Clostridioides difficile folE, GTP cyclohydrolase 1

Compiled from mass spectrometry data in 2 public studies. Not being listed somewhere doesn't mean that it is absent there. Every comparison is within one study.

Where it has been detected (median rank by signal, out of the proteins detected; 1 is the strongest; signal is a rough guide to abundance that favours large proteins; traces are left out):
- cultured cells (Clostridioides difficile with Agathobacter rectalis) [no. 1100 of 1700 (1 study)]
- cultured cells [no. 1100 of 1600 (1 study)]

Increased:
- co-culture with Agathobacter rectalis vs mono-culture, in Clostridioides difficile 630 grown anaerobically in mGAM medium: 1.7x (n=4)